## Lrrc26 Leucine-rich repeat-containing protein 26, Mus musculus

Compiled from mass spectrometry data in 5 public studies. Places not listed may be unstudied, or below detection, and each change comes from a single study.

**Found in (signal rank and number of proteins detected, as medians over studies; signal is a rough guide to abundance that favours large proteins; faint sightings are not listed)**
• tear fluid	no. 240 of 1300 (2 studies, 120 to 350)
• lacrimal gland	no. 790 of 1500 (1 study)
• intestinal epithelial cells	no. 4800 of 7300 (1 study)

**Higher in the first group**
• wild-type C. rodentium-attached cells (6 dpi) vs uninfected [EpCAM+ colonic epithelial cells sorted from distal colon of C57BL/6 mice]: 2x (n=3)
• CRM12 C. rodentium-attached cells (6 dpi) vs uninfected [EpCAM+ colonic epithelial cells sorted from distal colon of C57BL/6 mice]: 1.8x (n=3)